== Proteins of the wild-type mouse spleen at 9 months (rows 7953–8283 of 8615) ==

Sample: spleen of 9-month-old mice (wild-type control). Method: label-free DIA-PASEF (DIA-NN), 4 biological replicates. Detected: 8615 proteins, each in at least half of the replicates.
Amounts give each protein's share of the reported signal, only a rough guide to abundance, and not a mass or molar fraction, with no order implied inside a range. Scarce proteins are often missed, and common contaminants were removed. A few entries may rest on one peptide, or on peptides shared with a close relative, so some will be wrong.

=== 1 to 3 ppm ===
{"gene": "1700017B05Rik", "name": "RIKEN cDNA 1700017B05 gene"}
{"gene": "2310022A10Rik", "name": "Uncharacterized protein C19orf47 homolog"}
{"gene": "A730089K16Rik", "name": "Uncharacterized protein"}
{"gene": "Acd", "name": "Adrenocortical dysplasia protein"}
{"gene": "Adam22", "name": "Disintegrin and metalloproteinase domain-containing protein 22"}
{"gene": "Adam9", "name": "Disintegrin and metalloproteinase domain-containing protein 9"}
{"gene": "Adgrb3", "name": "Adhesion G protein-coupled receptor B3"}
{"gene": "Afap1l1", "name": "Actin filament-associated protein 1-like 1"}
{"gene": "Agtpbp1", "name": "Cytosolic carboxypeptidase 1"}
{"gene": "Agtr1a", "name": "Type-1 angiotensin II receptor A"}
{"gene": "Aldoart1", "name": "Fructose-bisphosphate aldolase"}
{"gene": "Amd2/Amd1", "name": "S-adenosylmethionine decarboxylase proenzyme 2"}
{"gene": "Amt", "name": "Aminomethyltransferase, mitochondrial"}
{"gene": "Anapc10", "name": "Anaphase-promoting complex subunit 10"}
{"gene": "Antxr1", "name": "Anthrax toxin receptor 1"}
{"gene": "Anxa8", "name": "Annexin A8"}
{"gene": "Apcs", "name": "Serum amyloid P-component"}
{"gene": "Apol9a", "name": "Apol9a protein"}
{"gene": "Arel1", "name": "Apoptosis-resistant E3 ubiquitin protein ligase 1"}
{"gene": "Arhgap29", "name": "Rho GTPase-activating protein 29"}
{"gene": "Arl11", "name": "ADP-ribosylation factor-like protein 11"}
{"gene": "Armcx2", "name": "Armadillo repeat-containing X-linked protein 2"}
{"gene": "Arxes1/Arxes2", "name": "Adipocyte-related X-chromosome expressed sequence 1"}
{"gene": "Atg4c", "name": "Cysteine protease ATG4C"}
{"gene": "Atxn1", "name": "Ataxin-1"}
{"gene": "B9d2", "name": "B9 domain-containing protein 2"}
{"gene": "Bap1", "name": "Ubiquitin carboxyl-terminal hydrolase BAP1"}
{"gene": "Bcorl1", "name": "BCL-6 corepressor-like protein 1"}
{"gene": "Bicd1", "name": "Protein bicaudal D homolog 1"}
{"gene": "Bicral", "name": "BRD4-interacting chromatin-remodeling complex-associated protein-like"}
{"gene": "Bloc1s6", "name": "Biogenesis of lysosome-related organelles complex 1 subunit 6"}
{"gene": "Bltp1", "name": "Bridge-like lipid transfer protein family member 1"}
{"gene": "Bmpr2", "name": "Bone morphogenetic protein receptor type-2"}
{"gene": "Brip1os", "name": "4632419I22Rik protein"}
{"gene": "Cabin1", "name": "Calcineurin-binding protein cabin-1"}
{"gene": "Cacnb2", "name": "Voltage-dependent L-type calcium channel subunit beta-2"}
{"gene": "Cacul1", "name": "CDK2-associated and cullin domain-containing protein 1"}
{"gene": "Cadm3", "name": "Cell adhesion molecule 3"}
{"gene": "Castor2", "name": "Cytosolic arginine sensor for mTORC1 subunit 2"}
{"gene": "Cbx4", "name": "E3 SUMO-protein ligase CBX4"}
{"gene": "Ccnc", "name": "Cyclin-C"}
{"gene": "Ccnd2", "name": "G1/S-specific cyclin-D2"}
{"gene": "Ccnt2", "name": "Cyclin-T2"}
{"gene": "Ccnyl1", "name": "Cyclin-Y-like protein 1"}
{"gene": "Cdadc1", "name": "Cytidine and dCMP deaminase domain-containing protein 1"}
{"gene": "Cdc42ep2", "name": "Cdc42 effector protein 2"}
{"gene": "Cdk14", "name": "Cyclin-dependent kinase 14"}
{"gene": "Cebpa", "name": "CCAAT/enhancer-binding protein alpha"}
{"gene": "Cela1", "name": "Chymotrypsin-like elastase family member 1"}
{"gene": "Cep120", "name": "Centrosomal protein of 120 kDa"}
{"gene": "Cep170b", "name": "Centrosomal protein of 170 kDa protein B"}
{"gene": "Cep20", "name": "Centrosomal protein 20"}
{"gene": "Cep63", "name": "Centrosomal protein of 63 kDa"}
{"gene": "Cep68", "name": "Centrosomal protein of 68 kDa"}
{"gene": "Ckap2l", "name": "Cytoskeleton-associated protein 2-like"}
{"gene": "Clcn4", "name": "H(+)/Cl(-) exchange transporter 4"}
{"gene": "Cldn5", "name": "Claudin-5"}
{"gene": "Clec4a1", "name": "C-type lectin domain family 4, member a1"}
{"gene": "Clock", "name": "Circadian locomoter output cycles protein kaput"}
{"gene": "Clspn", "name": "Claspin"}
{"gene": "Cnot6", "name": "CCR4-NOT transcription complex subunit 6"}
{"gene": "Cpe", "name": "Carboxypeptidase E"}
{"gene": "Cpne4", "name": "Copine-4"}
{"gene": "Crmp1", "name": "Dihydropyrimidinase-related protein 1"}
{"gene": "Cst7", "name": "Cystatin-F"}
{"gene": "Cxcr4", "name": "C-X-C chemokine receptor type 4"}
{"gene": "Cyp3a16", "name": "Cytochrome P450 3A16"}
{"gene": "Cystm1", "name": "Cysteine-rich and transmembrane domain-containing protein 1"}
{"gene": "D2hgdh", "name": "D-2-hydroxyglutarate dehydrogenase, mitochondrial"}
{"gene": "Dalrd3", "name": "DALR anticodon-binding domain-containing protein 3"}
{"gene": "Ddx11", "name": "ATP-dependent DNA helicase DDX11"}
{"gene": "Dgke", "name": "Diacylglycerol kinase epsilon"}
{"gene": "Dhrs7c", "name": "Dehydrogenase/reductase SDR family member 7C"}
{"gene": "Dhx32", "name": "Putative pre-mRNA-splicing factor ATP-dependent RNA helicase DHX32"}
{"gene": "Dipk1a", "name": "Divergent protein kinase domain 1A"}
{"gene": "Dlc1", "name": "Rho GTPase-activating protein 7"}
{"gene": "Dnaaf1", "name": "Dynein axonemal assembly factor 1"}
{"gene": "Dnaaf2", "name": "Protein kintoun"}
{"gene": "Dop1a", "name": "Protein DOP1A"}
{"gene": "Dpysl5", "name": "Dihydropyrimidinase-related protein 5"}
{"gene": "Drosha", "name": "Ribonuclease 3"}
{"gene": "Dtx3", "name": "Probable E3 ubiquitin-protein ligase DTX3"}
{"gene": "E2f2", "name": "Transcription factor E2F2"}
{"gene": "Efemp2", "name": "EGF-containing fibulin-like extracellular matrix protein 2"}
{"gene": "Elovl1", "name": "Very long chain fatty acid elongase 1"}
{"gene": "Elovl6", "name": "Very long chain fatty acid elongase 6"}
{"gene": "Eno2", "name": "Gamma-enolase"}
{"gene": "Epb41l5", "name": "Band 4.1-like protein 5"}
{"gene": "Eri1", "name": "3'-5' exoribonuclease 1"}
{"gene": "Esrra", "name": "Steroid hormone receptor ERR1"}
{"gene": "Eurl", "name": "Protein EURL homolog"}
{"gene": "Exd2", "name": "Exonuclease 3'-5' domain-containing protein 2"}
{"gene": "F2rl2", "name": "Proteinase-activated receptor 3"}
{"gene": "Faap20", "name": "Fanconi anemia core complex-associated protein 20"}
{"gene": "Fam13a", "name": "Protein FAM13A"}
{"gene": "Fam174a", "name": "Membrane protein FAM174A"}
{"gene": "Fam20c", "name": "Extracellular serine/threonine protein kinase FAM20C"}
{"gene": "Fam219a", "name": "Protein FAM219A"}
{"gene": "Fbh1", "name": "F-box DNA helicase 1"}
{"gene": "Fbxl18", "name": "F-box and leucine-rich repeat protein 18"}
{"gene": "Fbxo21", "name": "F-box only protein 21"}
{"gene": "Fbxw14", "name": "F-box and WD-40 domain protein 14"}
{"gene": "Fbxw17", "name": "F-box and WD-40 domain protein 17"}
{"gene": "Fcrl5", "name": "Fc receptor-like protein 5"}
{"gene": "Fgfr4", "name": "Fibroblast growth factor receptor 4"}
{"gene": "Fitm2", "name": "Acyl-coenzyme A diphosphatase FITM2"}
{"gene": "Flcn", "name": "Folliculin"}
{"gene": "Flt4", "name": "Vascular endothelial growth factor receptor 3"}
{"gene": "Foxj2", "name": "Forkhead box protein J2"}
{"gene": "Frmd4a", "name": "FERM domain-containing protein 4A"}
{"gene": "Gatad1", "name": "GATA zinc finger domain-containing protein 1"}
{"gene": "Gm12185", "name": "Predicted gene 12185"}
{"gene": "Gng8", "name": "Guanine nucleotide-binding protein G(I)/G(S)/G(O) subunit gamma-8"}
{"gene": "Gp6", "name": "Platelet glycoprotein VI"}
{"gene": "Gramd1b", "name": "Protein Aster-B"}
{"gene": "Gtf2h1", "name": "General transcription factor IIH subunit 1"}
{"gene": "Gtpbp6", "name": "Putative GTP-binding protein 6"}
{"gene": "H1f10", "name": "H1 histone family, member X"}
{"gene": "Haghl", "name": "Hydroxyacylglutathione hydrolase-like protein"}
{"gene": "Haus4", "name": "HAUS augmin-like complex subunit 4"}
{"gene": "Haus8", "name": "HAUS augmin-like complex subunit 8"}
{"gene": "Hbp1", "name": "HMG box-containing protein 1"}
{"gene": "Hcar2", "name": "Hydroxycarboxylic acid receptor 2"}
{"gene": "Hdac8", "name": "Histone deacetylase 8"}
{"gene": "Hexim2", "name": "Protein HEXIM2"}
{"gene": "Hrc", "name": "Histidine rich calcium binding protein"}
{"gene": "Hycc2", "name": "Hyccin 2"}
{"gene": "Ighv1-15", "name": "Immunoglobulin heavy variable 1-15"}
{"gene": "Ighv1-26", "name": "Immunoglobulin heavy variable 1-26"}
{"gene": "Ighv1-5", "name": "Immunoglobulin heavy variable V1-5"}
{"gene": "Ighv1-82", "name": "Immunoglobulin heavy variable 1-82"}
{"gene": "Igkv9-120", "name": "Immunoglobulin kappa chain variable 9-120"}
{"gene": "Igkv9-124", "name": "Immunoglobulin kappa chain variable 9-124"}
{"gene": "Il1rn", "name": "Interleukin-1 receptor antagonist protein"}
{"gene": "Il36g", "name": "Interleukin-36 gamma"}
{"gene": "Il4r", "name": "Interleukin-4 receptor subunit alpha"}
{"gene": "Inhbe", "name": "Inhibin beta E chain"}
{"gene": "Ino80e", "name": "INO80 complex subunit E"}
{"gene": "Ireb2", "name": "Iron-responsive element-binding protein 2"}
{"gene": "Kcna2", "name": "Potassium voltage-gated channel subfamily A member 2"}
{"gene": "Kcnj5", "name": "G protein-activated inward rectifier potassium channel 4"}
{"gene": "Kcnk6", "name": "Potassium channel subfamily K member 6"}
{"gene": "Kctd14", "name": "Potassium channel tetramerisation domain containing 14"}
{"gene": "Kctd17", "name": "Potassium channel tetramerisation domain containing 17"}
{"gene": "Kdm1b", "name": "Lysine-specific histone demethylase 1B"}
{"gene": "Kdm2b", "name": "Lysine-specific demethylase 2B"}
{"gene": "Kif14", "name": "Kinesin-like protein KIF14"}
{"gene": "Kifap3", "name": "Kinesin-associated protein 3"}
{"gene": "Klhl11", "name": "Kelch-like protein 11"}
{"gene": "Klra2", "name": "Killer cell lectin-like receptor, subfamily A, member 2"}
{"gene": "Klrb1b/Klrb1c", "name": "Killer cell lectin-like receptor subfamily B member 1B allele A"}
{"gene": "Knl1", "name": "Outer kinetochore KNL1 complex subunit KNL1"}
{"gene": "Knop1", "name": "Lysine-rich nucleolar protein 1"}
{"gene": "Knstrn", "name": "Small kinetochore-associated protein"}
{"gene": "Lacc1", "name": "Purine nucleoside phosphorylase LACC1"}
{"gene": "Lats1", "name": "Serine/threonine-protein kinase LATS1"}
{"gene": "Layn", "name": "Layilin"}
{"gene": "Lef1", "name": "Lymphoid enhancer-binding factor 1"}
{"gene": "Lin37", "name": "Protein lin-37 homolog"}
{"gene": "Lin54", "name": "Protein lin-54 homolog"}
{"gene": "Lmbrd2", "name": "G-protein coupled receptor-associated protein LMBRD2"}
{"gene": "Lpin3", "name": "Phosphatidate phosphatase LPIN3"}
{"gene": "Lrrc14", "name": "Leucine-rich repeat-containing protein 14"}
{"gene": "Ly6c2", "name": "Lymphocyte antigen 6C2"}
{"gene": "Lysmd1", "name": "LysM and putative peptidoglycan-binding domain-containing protein 1"}
{"gene": "Macir", "name": "Macrophage immunometabolism regulator"}
{"gene": "Mafg", "name": "Transcription factor MafG"}
{"gene": "Maged2", "name": "Melanoma-associated antigen D1"}
{"gene": "Man1c1", "name": "alpha-1,2-Mannosidase"}
{"gene": "Map2k5", "name": "Dual specificity mitogen-activated protein kinase kinase 5"}
{"gene": "Mapkbp1", "name": "Mitogen-activated protein kinase-binding protein 1"}
{"gene": "Mast2", "name": "Microtubule-associated serine/threonine-protein kinase 2"}
{"gene": "Matn2", "name": "Matrilin-2"}
{"gene": "Mcf2l", "name": "Guanine nucleotide exchange factor DBS"}
{"gene": "Med13", "name": "Mediator of RNA polymerase II transcription subunit 13"}
{"gene": "Med19", "name": "Mediator of RNA polymerase II transcription subunit 19"}
{"gene": "Med20", "name": "Mediator of RNA polymerase II transcription subunit 20"}
{"gene": "Med29", "name": "Mediator of RNA polymerase II transcription subunit 29"}
{"gene": "Met", "name": "Hepatocyte growth factor receptor"}
{"gene": "Mettl23", "name": "Histone-arginine methyltransferase METTL23"}
{"gene": "Mief1", "name": "Mitochondrial dynamics protein MID51"}
{"gene": "Mllt3", "name": "Protein AF-9"}
{"gene": "Mnt", "name": "Max-binding protein MNT"}
{"gene": "Mospd3", "name": "Motile sperm domain-containing protein 3"}
{"gene": "Mroh4", "name": "Maestro heat-like repeat family member 4"}
{"gene": "Msantd2", "name": "Myb/SANT-like DNA-binding domain-containing protein 2"}
{"gene": "Mst1", "name": "Hepatocyte growth factor-like protein"}
{"gene": "Mtfmt", "name": "Methionyl-tRNA formyltransferase, mitochondrial"}
{"gene": "Mtrr", "name": "Methionine synthase reductase"}
{"gene": "Mybl2", "name": "Myb-related protein B"}
{"gene": "Myo19", "name": "Unconventional myosin-XIX"}
{"gene": "Myo7a", "name": "Unconventional myosin-VIIa"}
{"gene": "Myorg", "name": "Myogenesis-regulating glycosidase"}
{"gene": "Narf", "name": "Nuclear prelamin A recognition factor"}
{"gene": "Ndc80", "name": "Kinetochore protein NDC80 homolog"}
{"gene": "Ndfip1", "name": "NEDD4 family-interacting protein 1"}
{"gene": "Nefl", "name": "Neurofilament light polypeptide"}
{"gene": "Nek3", "name": "Serine/threonine-protein kinase Nek3"}
{"gene": "Nme6", "name": "Nucleoside diphosphate kinase 6"}
{"gene": "Nr2c2ap", "name": "Nuclear receptor 2C2-associated protein"}
{"gene": "Nthl1", "name": "Endonuclease III-like protein 1"}
{"gene": "Nudt18", "name": "8-oxo-dGDP phosphatase NUDT18"}
{"gene": "Ofd1", "name": "Centriole and centriolar satellite protein OFD1"}
{"gene": "Orai1", "name": "Calcium release-activated calcium channel protein 1"}
{"gene": "Osmr", "name": "Oncostatin-M-specific receptor subunit beta"}
{"gene": "Paip2", "name": "Polyadenylate-binding protein-interacting protein 2"}
{"gene": "Patz1", "name": "POZ (BTB) and AT hook-containing zinc finger 1"}
{"gene": "Pdcd1", "name": "Programmed cell death protein 1"}
{"gene": "Pdss2", "name": "All trans-polyprenyl-diphosphate synthase PDSS2"}
{"gene": "Pet117", "name": "Protein PET117 homolog, mitochondrial"}
{"gene": "Pex5l", "name": "PEX5-related protein"}
{"gene": "Pi4k2b", "name": "Phosphatidylinositol 4-kinase type 2-beta"}
{"gene": "Pik3r2", "name": "Phosphatidylinositol 3-kinase regulatory subunit beta"}
{"gene": "Pkhd1l1", "name": "Fibrocystin-L"}
{"gene": "Pla2r1", "name": "Secretory phospholipase A2 receptor"}
{"gene": "Plac9", "name": "Placenta-specific protein 9"}
{"gene": "Pld1", "name": "Phospholipase D1"}
{"gene": "Plekhg2", "name": "Pleckstrin homology domain-containing family G member 2"}
{"gene": "Plekhg5", "name": "Pleckstrin homology domain-containing family G member 5"}
{"gene": "Plxnd1", "name": "Plexin-D1"}
{"gene": "Polr3b", "name": "DNA-directed RNA polymerase III subunit RPC2"}
{"gene": "Ppm1e", "name": "Protein phosphatase 1E"}
{"gene": "Ppm1l", "name": "Protein phosphatase 1L"}
{"gene": "Ppp1r9a", "name": "Protein phosphatase 1, regulatory subunit 9A"}
{"gene": "Proz", "name": "Vitamin K-dependent protein Z"}
{"gene": "Psenen", "name": "Gamma-secretase subunit PEN-2"}
{"gene": "Ptpn21", "name": "Tyrosine-protein phosphatase non-receptor type 21"}
{"gene": "Pusl1", "name": "tRNA pseudouridine synthase-like 1"}
{"gene": "Pxdc1", "name": "PX domain-containing protein 1"}
{"gene": "Q6YIY0", "name": "Gag protein"}
{"gene": "Qsox2", "name": "Sulfhydryl oxidase 2"}
{"gene": "Rai2", "name": "Retinoic acid-induced protein 2"}
{"gene": "Rasgrp1", "name": "RAS guanyl-releasing protein 1"}
{"gene": "Reck", "name": "Reversion-inducing cysteine-rich protein with Kazal motifs"}
{"gene": "Recql5", "name": "ATP-dependent DNA helicase Q5"}
{"gene": "Reep2", "name": "Receptor expression-enhancing protein 2"}
{"gene": "Rnf121", "name": "E3 ubiquitin ligase Rnf121"}
{"gene": "Rnf141", "name": "RING finger protein 141"}
{"gene": "Rnf4", "name": "E3 ubiquitin-protein ligase RNF4"}
{"gene": "Ror2", "name": "Tyrosine-protein kinase transmembrane receptor ROR2"}
{"gene": "Rsrc1", "name": "Serine/Arginine-related protein 53"}
{"gene": "Rtp4", "name": "Receptor-transporting protein 4"}
{"gene": "S100b", "name": "Protein S100-B"}
{"gene": "S1pr1", "name": "Sphingosine 1-phosphate receptor 1"}
{"gene": "Samd4b", "name": "Protein Smaug homolog 2"}
{"gene": "Scamp5", "name": "Secretory carrier-associated membrane protein 5"}
{"gene": "Scin", "name": "Scinderin"}
{"gene": "Sdhaf1", "name": "Succinate dehydrogenase assembly factor 1, mitochondrial"}
{"gene": "Septin12", "name": "Septin-9"}
{"gene": "Sh2d1b", "name": "SH2 domain-containing protein 1B"}
{"gene": "Shb", "name": "SH2 domain-containing adapter protein B"}
{"gene": "Sidt1", "name": "SID1 transmembrane family member 1"}
{"gene": "Sik2", "name": "Serine/threonine-protein kinase SIK2"}
{"gene": "Slc11a2", "name": "Natural resistance-associated macrophage protein 2"}
{"gene": "Slc23a2", "name": "Solute carrier family 23 member 2"}
{"gene": "Slc25a33", "name": "Solute carrier family 25 member 33"}
{"gene": "Slc35a1", "name": "CMP-sialic acid transporter"}
{"gene": "Slc36a1", "name": "Proton-coupled amino acid transporter 1"}
{"gene": "Slc6a13", "name": "Sodium- and chloride-dependent GABA transporter 2"}
{"gene": "Smox", "name": "Spermine oxidase"}
{"gene": "Snap91", "name": "Clathrin coat assembly protein AP180"}
{"gene": "Snx13", "name": "Sorting nexin-13"}
{"gene": "Snx24", "name": "Sorting nexin-24"}
{"gene": "Spc25", "name": "Kinetochore protein Spc25"}
{"gene": "Sqle", "name": "Squalene monooxygenase"}
{"gene": "Srpk3", "name": "SRSF protein kinase 3"}
{"gene": "St3gal2", "name": "CMP-N-acetylneuraminate-beta-galactosamide-alpha-2,3-sialyltransferase 2"}
{"gene": "St3gal6", "name": "Type 2 lactosamine alpha-2,3-sialyltransferase"}
{"gene": "St6galnac4", "name": "Alpha-N-acetyl-neuraminyl-2,3-beta-galactosyl-1,3-N-acetyl-galactosaminide alpha-2,6-sialyltransferase"}
{"gene": "Suco", "name": "SUN domain-containing ossification factor"}
{"gene": "Sugp2", "name": "SURP and G-patch domain-containing protein 2"}
{"gene": "Sulf2", "name": "Extracellular sulfatase Sulf-2"}
{"gene": "Syde1", "name": "Rho GTPase-activating protein SYDE1"}
{"gene": "Syngr3", "name": "Synaptogyrin-3"}
{"gene": "Szt2", "name": "KICSTOR complex protein SZT2"}
{"gene": "Tada2b", "name": "Transcriptional adapter"}
{"gene": "Taf1c", "name": "TATA box-binding protein-associated factor RNA polymerase I subunit C"}
{"gene": "Taok2", "name": "Serine/threonine-protein kinase TAO2"}
{"gene": "Tbc1d7", "name": "TBC1 domain family member 7"}
{"gene": "Tbc1d8", "name": "TBC1 domain family member 8"}
{"gene": "Tceal9", "name": "Transcription elongation factor A protein-like 9"}
{"gene": "Tepsin", "name": "AP-4 complex accessory subunit Tepsin"}
{"gene": "Tex30", "name": "Testis-expressed protein 30"}
{"gene": "Tfpt", "name": "TCF3 fusion partner homolog"}
{"gene": "Tgs1", "name": "Trimethylguanosine synthase"}
{"gene": "Thumpd2", "name": "U6 snRNA (guanine-N(2))-methyltransferase THUMPD2"}
{"gene": "Tiam1", "name": "Rho guanine nucleotide exchange factor TIAM1"}
{"gene": "Ticam1", "name": "TIR domain-containing adapter molecule 1"}
{"gene": "Tmc6", "name": "Transmembrane channel-like protein 6"}
{"gene": "Tmco6", "name": "Transmembrane and coiled-coil domain-containing protein 6"}
{"gene": "Tmem126b", "name": "Complex I assembly factor TMEM126B, mitochondrial"}
{"gene": "Tmem129", "name": "E3 ubiquitin-protein ligase TM129"}
{"gene": "Tmem176b", "name": "Transmembrane protein 176B"}
{"gene": "Tmem231", "name": "Transmembrane protein 231"}
{"gene": "Tmem258", "name": "Dolichyl-diphosphooligosaccharide--protein glycosyltransferase subunit TMEM258"}
{"gene": "Tmem41a", "name": "Transmembrane protein 41A"}
{"gene": "Tmem53", "name": "Transmembrane protein 53"}
{"gene": "Tmem63b", "name": "Mechanosensitive cation channel TMEM63B"}
{"gene": "Tnfrsf13b", "name": "Tumor necrosis factor receptor superfamily member 13B"}
{"gene": "Tnrc6a", "name": "Trinucleotide repeat-containing gene 6A protein"}
{"gene": "Tp53", "name": "Cellular tumor antigen p53"}
{"gene": "Tpcn1", "name": "Two pore calcium channel protein 1"}
{"gene": "Tpst1", "name": "Protein-tyrosine sulfotransferase 1"}
{"gene": "Trarg1", "name": "Trafficking regulator of GLUT4 1"}
{"gene": "Trim24", "name": "Transcription intermediary factor 1-alpha"}
{"gene": "Trim59", "name": "Tripartite motif-containing protein 59"}
{"gene": "Tubb4a", "name": "Tubulin beta-4A chain"}
{"gene": "Tubgcp6", "name": "Gamma-tubulin complex component 6"}
{"gene": "Txndc11", "name": "Thioredoxin domain-containing protein 11"}
{"gene": "U2af1l4", "name": "U2 small nuclear RNA auxiliary factor 1-like 4"}
{"gene": "Uaca", "name": "Uveal autoantigen with coiled-coil domains and ankyrin repeats"}
{"gene": "Ubald1", "name": "UBA-like domain-containing protein 1"}
{"gene": "Ube2t", "name": "Ubiquitin-conjugating enzyme E2 T"}
{"gene": "Ube2v1", "name": "Ubiquitin-conjugating enzyme E2 variant 1"}
{"gene": "Umad1", "name": "UMAP1-MVP12 associated (UMA) domain containing 1"}
{"gene": "Wwc2", "name": "Protein WWC2"}
{"gene": "Zbtb1", "name": "Zinc finger and BTB domain-containing protein 1"}
{"gene": "Zbtb33", "name": "Transcriptional regulator Kaiso"}
{"gene": "Zc2hc1b", "name": "Zinc finger C2HC domain-containing protein 1B"}
{"gene": "Zcchc4", "name": "rRNA N(6)-adenosine-methyltransferase ZCCHC4"}
{"gene": "Zdhhc21", "name": "Palmitoyltransferase ZDHHC21"}
{"gene": "Zfp292", "name": "Zinc finger protein 292"}
{"gene": "Zfp868", "name": "Zinc finger protein 868"}
{"gene": "Zfyve21", "name": "Zinc finger FYVE domain-containing protein 21"}
{"gene": "Znf280d", "name": "Zinc finger protein 280D"}
{"gene": "Znf346", "name": "Zinc finger protein 346"}
{"gene": "Znf451", "name": "E3 SUMO-protein ligase ZNF451"}
{"gene": "Znf629", "name": "Zinc finger protein 629"}
{"gene": "Znf638", "name": "Zinc finger protein 638"}
{"gene": "Znf787", "name": "Zinc finger protein 787"}
{"gene": "Znhit6", "name": "Box C/D snoRNA protein 1"}